== Gap43 (Neuromodulin) in Mus musculus ==

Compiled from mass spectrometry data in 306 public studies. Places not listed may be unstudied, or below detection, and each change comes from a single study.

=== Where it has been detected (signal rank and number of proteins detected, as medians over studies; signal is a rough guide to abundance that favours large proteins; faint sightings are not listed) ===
cultured hippocampal neurons | #11 of 4400 (1 study)
frontal cortex | #52 of 4200 (3 studies, 20 to 1300)
brainstem | #68 of 5000 (2 studies, 24 to 110)
striatum | #95 of 4700 (11 studies, middle half 86 to 210)
circle of Willis | #89 of 4000 (1 study)
cortico-hippocampal neurons | #96 of 3800 (1 study)
ventral tegmental area | #95 of 3200 (1 study)
forebrain | #130 of 4700 (2 studies, 98 to 160)
hypothalamus | #130 of 3900 (9 studies, middle half 110 to 360)
mixed forebrain culture | #130 of 3300 (1 study)
cortical neurons (Mus musculus with West Nile virus) | #160 of 4800 (1 study)
cortical neurons | #160 of 4900 (9 studies, middle half 100 to 300)
prefrontal cortex | #210 of 5600 (4 studies, 38 to 3100)
embryo head | #240 of 7400 (1 study)
thalamus | #220 of 5200 (2 studies, 96 to 340)
brain | #220 of 4400 (45 studies, middle half 93 to 440)
corpus callosum | #260 of 5100 (2 studies, 84 to 440)
spinal cord neural stem cells | #290 of 5400 (1 study)
cerebral cortex | #280 of 4400 (16 studies, middle half 140 to 370)
motor cortex | #200 of 2100 (1 study)
hippocampus | #290 of 4100 (47 studies, middle half 150 to 510)
cortex | #260 of 2500 (5 studies, 43 to 1200)
primary neurons | #370 of 5000 (2 studies, 48 to 700)
nucleus accumbens | #230 of 1700 (4 studies, 34 to 1500)
cerebellum | #340 of 3500 (12 studies, middle half 260 to 610)
Purkinje cells | #300 of 2600 (1 study)
hippocampal neurons | #530 of 7300 (2 studies, 84 to 980)
medial forebrain bundle | #250 of 1500 (1 study)
spinal cord stem cell cultures | #510 of 4900 (1 study)
ventral mesencephalon | #280 of 1500 (1 study)
NSC-34 cells | #600 of 6300 (1 study)
cortical projection neurons | #290 of 1400 (1 study)
spinal cord | #460 of 3300 (5 studies, 27 to 1200)
cortical cultures | #490 of 2700 (2 studies, 320 to 660)
Neuro-2a cells | #720 of 5200 (4 studies, 380 to 1100)
cortical cultures (Mus musculus with Human alphaherpesvirus 1) | #660 of 4100 (1 study)
dentate gyrus granule cell layer | #660 of 3700 (1 study)
caudate putamen | #440 of 1500 (1 study)
neural retina | #850 of 5300 (1 study)
neuroblastoma tumor | #1100 of 8200 (2 studies, 980 to 1300)
hippocampal graft (Homo sapiens with Mus musculus) | #1200 of 7600 (1 study)
medial prefrontal cortex | #650 of 2400 (1 study)
cerebrospinal fluid | #660 of 1800 (5 studies, 400 to 1200)
embryonic cerebral cortex | #1200 of 6200 (2 studies, 990 to 1400)
retina | #1000 of 3800 (12 studies, middle half 820 to 1300)
hippocampal CA pyramidal cell layer | #1100 of 3800 (1 study)
inhibitory forebrain neurons | #1100 of 3800 (1 study)
olfactory bulb | #1100 of 3600 (3 studies, 230 to 1500)
astrocytes | #1600 of 6800 (2 studies, 1400 to 1700)
pancreatic epithelial cells | #1500 of 5400 (1 study)
cerebral microvessels | #1000 of 2300 (1 study)
tail tendon | #1000 of 2300 (1 study)
neural stem cells | #1800 of 6200 (2 studies, 1800 to 1900)
midbrain | #1700 of 5100 (1 study)
cortical astrocytes | #2000 of 6500 (1 study)
superior mesenteric artery | #1300 of 2400 (1 study)
mammary xenograft tumor (Homo sapiens with Mus musculus) | #2400 of 8100 (1 study)
neural progenitor cells | #1900 of 4600 (2 studies, 800 to 3000)
cardiac endothelial cells | #1300 of 2100 (1 study)
colon | #2600 of 8200 (4 studies, 1500 to 5600)
blood plasma | #1400 of 2400 (1 study)
brain endothelial cells | #2000 of 4300 (3 studies, 1700 to 4200)
peripheral nerve | #1800 of 2900 (1 study)
embryonic fibroblasts | #2800 of 6700 (5 studies, 1800 to 4500)
back skin | #2200 of 3600 (1 study)
KP-1 cells | #2300 of 3600 (1 study)
sciatic nerve | #2600 of 4500 (5 studies, 1000 to 3100)
lung tumor | #2600 of 4400 (1 study)
large intestine | #3400 of 7300 (1 study)
cardiac outflow tract | #3200 of 6200 (1 study)
embryonic stem cells | #3100 of 5900 (2 studies, 3000 to 3200)
lung | #3300 of 6300 (11 studies, middle half 2400 to 5100)
dorsal root ganglion | #3700 of 7900 (3 studies, 1400 to 4400)
induced regulatory T cells | #2600 of 3800 (1 study)
diaphragm | #3300 of 6100 (1 study)
head | #3200 of 5800 (1 study)
neocortex | #3100 of 5100 (1 study)
intestine | #3900 of 7800 (2 studies, 2900 to 4900)
right atrium | #3200 of 5500 (1 study)
cecum | #2900 of 4200 (1 study)
cortical GFP-negative cells | #3100 of 4700 (1 study)
NIH-3T3 cells | #3500 of 5700 (1 study)
small intestine | #3300 of 5200 (1 study)
brown adipose tissue | #3800 of 6100 (3 studies, 1900 to 5500)
microglia | #4000 of 6300 (3 studies, 3600 to 4100)
gastruloids | #3800 of 5500 (1 study)
somites | #4700 of 7800 (1 study)
posterior presomitic mesoderm | #4700 of 7400 (1 study)
anterior presomitic mesoderm | #5300 of 7800 (1 study)

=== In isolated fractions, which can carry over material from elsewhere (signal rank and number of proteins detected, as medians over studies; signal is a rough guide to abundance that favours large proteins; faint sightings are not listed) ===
cortical neuron neurites, neurites | #5 of 4500 (1 study)
cortical neuron soma, soma | #18 of 5800 (1 study)
striatum, crude synaptosomes | #16 of 830 (1 study)
inferior colliculus, synaptosome-enriched P2 fraction | #49 of 4700 (1 study)
brain, synaptic vesicles | #57 of 3100 (1 study)
striatum, synaptosomes | #96 of 4300 (2 studies, 42 to 150)
brain, synaptosomes | #65 of 1800 (1 study)
hippocampus, synaptic membranes | #84 of 2900 (1 study)
cerebral cortex, synaptoneurosomes | #120 of 5500 (2 studies, 94 to 140)
forebrain, integral membranes | #73 of 1900 (1 study)
synaptosomes | #110 of 3000 (1 study)
hippocampus, autophagic vesicles | #96 of 1800 (1 study)
striatum synaptosomes, synaptosomes | #110 of 2500 (1 study)
prefrontal cortex, synaptic membranes | #130 of 3100 (1 study)
cerebral cortex, synaptosomes | #200 of 6400 (2 studies, 120 to 280)
brain, mitochondria | #130 of 2700 (2 studies, 89 to 170)
brain and spinal cord, myelin | #180 of 4400 (1 study)
brain, extracellular vesicles | #120 of 2100 (3 studies, 110 to 140)
striatum, synaptic membranes | #150 of 2700 (2 studies, 120 to 180)
hippocampus, senile plaques | #53 of 250 (1 study)
spinal cord, insoluble fraction | #210 of 3800 (1 study)
cerebellum, synaptic membranes | #190 of 3000 (1 study)
brain, membranes | #230 of 3700 (4 studies, 69 to 350)
hippocampus, plaque penumbra 2 | #79 of 440 (1 study)
hippocampus, synaptosomes | #240 of 3900 (6 studies, 110 to 330)
hippocampus, plaque penumbra 1 | #72 of 360 (1 study)
cerebral cortex, cytosol | #400 of 8200 (1 study)
frontal cortex, synaptosomes | #260 of 3000 (1 study)
brain, myelin | #160 of 1000 (3 studies, 110 to 210)
cortical neurons, axons | #160 of 1100 (1 study)
cerebral cortex, synaptic membranes | #170 of 1100 (1 study)
hippocampus, FACS-sorted mossy fiber synaptosomes | #250 of 2400 (1 study)
hippocampus, cytosol | #550 of 7800 (1 study)
dental epithelium, nucleus | #290 of 2000 (1 study)
brain, RNA-bound proteins (XRNAX) | #170 of 670 (1 study)
hippocampus, P2 membrane fraction | #360 of 2900 (1 study)
cortical cultures, culture medium (Mus musculus with Human alphaherpesvirus 1) | #360 of 2600 (1 study)
cortical cultures, culture medium | #390 of 2500 (1 study)
cerebellar neurons, axons | #290 of 1100 (1 study)
brain microvessels, microvascular fragments | #940 of 9100 (1 study)
brain, synaptoneurosomes | #1100 of 4300 (1 study)

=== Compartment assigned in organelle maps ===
plasma membrane | cortical neurons, primary neurons, E14TG2a cells

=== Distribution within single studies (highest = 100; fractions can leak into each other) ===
telencephalon 100, cerebellum 56, spleen 21, skeletal muscle 20, down to liver 12
brain 100, kidney 5, liver 4
cerebral cortex 100, hippocampus 75, cerebellum 49
brain 100, liver 6, kidney 5
brain 100, large intestine 8, small intestine 5, lung 5, down to heart 2
dorsal spinal cord 100, sciatic nerve 9, dorsal root ganglion 4, paw skin 2
tectum 100, striatum 100, septum 82, hippocampus 74, down to cerebellum 28

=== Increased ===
Lamp2a knockout vs wild type — cortex and hippocampus of mouse brain — 1.8-fold (n=3)
Fa2h knockout vs wild type, at 13 months of age — myelin purified from brains of mice — 1.4-fold (n=3)
repetitive mild closed head injury with vehicle vs naive uninjured — brain of adult male C57BL/6 mice — 1.8-fold (n=4)
CD3/CD28 activation for 48 h vs non-stimulated, empty vector — primary CD4+ T cells from mice transduced with an empty vector — quantified only in Control 48 h (n=4)
glutamate (240 min) vs untreated — cultured primary cortical neurons from mouse embryos (DIV7) — 1.7-fold (n=3)
spared nerve injury vs sham, 10 days after surgery — L3-5 dorsal root ganglia of 4-week-old male mice — 1.9-fold (n=6)
spared nerve injury vs sham, 10 days after surgery — L3-5 dorsal root ganglia of 12-week-old female mice — 1.7-fold (n=6)
spared nerve injury vs sham, 10 days after surgery — L3-5 dorsal root ganglia of 12-week-old male mice — 2-fold (n=6)
spared nerve injury vs sham, 14 days after surgery — L3-5 dorsal root ganglia of 4-week-old female mice — 2-fold (n=5); this study has 4 more such comparisons
CYLD-deficient vs wild-type, day 3 of reprogramming — mouse embryonic fibroblasts and early iPSC colonies during reprogramming with Yamanaka factors — 1.9-fold (n=3)
serum/LIF steady state vs 2iL ground state — mouse E14Tg2a embryonic stem cells — quantified only in SL steady state (n=3)
2iL to serum/LIF for 7 days vs 2iL — mouse E14Tg2a embryonic stem cells — quantified only in SL day 7 (n=3)
72 h vs 0 h — mouse embryonic stem cell-derived gastruloids — quantified only in 72 h (n=3)
96 h vs 0 h — mouse embryonic stem cell-derived gastruloids — quantified only in 96 h (n=3)
120 h vs 0 h — mouse embryonic stem cell-derived gastruloids — quantified only in 120 h (n=3)
E15.5 vs E14 — neocortex lysate of CD-1 mice — 3.3-fold (n=3)
P0 vs E17 — neocortex lysate of CD-1 mice — 2.1-fold (n=3)
E17 vs E15.5 — polysome fraction from neocortex of CD-1 mice — 4-fold (n=3)
AdipoR1 knockout vs wild type — neural retina of mice — 1.5-fold (n=6)
spared nerve injury vs sham surgery, 7 days after — sciatic nerve of 12-week-old female mice — 4.5-fold (n=6)
spared nerve injury vs sham surgery, 7 days after — sciatic nerve of 4-week-old female mice — 4-fold (n=6)
spared nerve injury vs sham surgery, 14 days after — sciatic nerve of 4-week-old female mice — 6.2-fold (n=5)
spared nerve injury vs sham surgery, 7 days after — sciatic nerve of 12-week-old male mice — 4-fold (n=6); this study has 2 more such comparisons
low-pain neuromas vs uninjured intact nerves — sciatic nerve tissue of adult mice — 1.4-fold (n=6)
high-pain neuromas vs uninjured intact nerves — sciatic nerve tissue of adult mice — 1.3-fold (n=6)
activin A vs control — in vitro differentiated Th17 cells from mouse — 1.8-fold (n=6)

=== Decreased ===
4 weeks vs 1 week of age — brain of C57BL/6J mice — 1.9-fold (n=9)
high-fat diet vs normal chow diet — interscapular brown adipose tissue of mice — 2.1-fold (n=4)
7-nitroindazole vs untreated, in Cntnap2 knockout — cerebral cortex of 6-week-old male mice — 1.6-fold (n=4)
day 3 vs day 0 of reprogramming, wild-type — mouse embryonic fibroblasts and early iPSC colonies during reprogramming with Yamanaka factors — 3.5-fold (n=3)
day 3 vs day 0 of reprogramming, CYLD-deficient — mouse embryonic fibroblasts and early iPSC colonies during reprogramming with Yamanaka factors — 2.4-fold (n=3)
cyclopiazonic acid (36 h) vs untreated — cranial motor neurons induced from mouse embryonic stem cells — 2.4-fold (n=2)
Rbm20 R636Q knock-in vs wild type — NP-40 soluble fraction of left ventricles of 14-17 week old mice — 5.2-fold (n=6)
postnatal day 1 vs embryonic day 15.5, wild type — whole lenses of postnatal day 1 C57BL/6J mice vs whole lenses of embryonic day 15.5 C57BL/6J mice — 2.1-fold (n=3)
Mettl9 knockout vs wild type — neural stem cells differentiated in culture from mouse E14 embryonic stem cells — 2.6-fold (n=3)
Mfn2 knockout vs control, at 8 weeks — YFP-high sorted Purkinje neurons of mice — 1.8-fold (n=3)

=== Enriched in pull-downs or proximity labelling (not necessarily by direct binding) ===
TH-Cre;Rosa26-TurboID biotinylated-protein pull-down vs wild-type without TurboID — streptavidin pull-downs from brainstem of adult mice — 2-fold (n=3)

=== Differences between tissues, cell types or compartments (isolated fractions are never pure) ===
MDVs vs parental mitochondria, PINK1 wild-type — Mus musculus brain — 2.8-fold lower (n=3)
MDVs vs parental mitochondria, PINK1 knockout — Mus musculus brain — 3.8-fold lower (n=3)
brain capillary fraction vs whole brain lysate — Mus musculus — 33-fold lower (n=4)
isolated brain endothelial cells vs full brain tissue — Mus musculus — quantified only in Full brain (n=4)
cerebellum vs hippocampus, males — Mus musculus synaptic membranes — 1.7-fold lower (n=4)
GFP-positive interneurons vs GFP-negative cells, both sham — Mus musculus — 3-fold higher (n=6)
dentate gyrus granule cells vs CA pyramidal cells — Mus musculus — 2-fold higher (n=2)
dorsal spinal cord vs dorsal root ganglia — Mus musculus — 24-fold higher (n=6)
kidney vs brain — Mus musculus — 20-fold lower (n=2)
kidney vs brain — Mus musculus — 21-fold lower (n=2)
liver vs brain — Mus musculus — 25-fold lower (n=2)
liver vs brain — Mus musculus — 16-fold lower (n=2)
nucleus vs whole cell input — mouse neural stem cells — 1.9-fold lower (n=4)
nucleus vs cytosol — mouse neural stem cells — 1.7-fold lower (n=4)
right atrium vs right ventricle — heart tissue of mice — 3-fold higher (n=3)
telencephalon vs cerebellum — Mus musculus — 1.7-fold higher (n=4)

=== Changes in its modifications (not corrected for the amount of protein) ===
S110 phosphorylation (P06837): pilocarpine-induced status epilepticus vs mock treatment, both 4 h after, diazepam given to both — hippocampus of adult male C57BL/6N mice — 1.4-fold higher (n=4)
S41 phosphorylation (P06837): P301S (PS19) tauopathy model vs wild type — brain (anterior left hemisphere) of mice — 1.7-fold higher (n=4)
T36+S41 phosphorylation (P06837): TrkC D240A;D242A knock-in vs wild type — hippocampus of 4-week-old mice — 2-fold higher (n=4)
T47 phosphorylation (P06837): TrkC D240A;D242A knock-in vs wild type — cortex of 4-6 week-old mice — 1.3-fold higher (n=4)
T47 phosphorylation (P06837): TrkC D240A;D242A knock-in vs wild type — hippocampus of 4-week-old mice — 1.5-fold higher (n=4)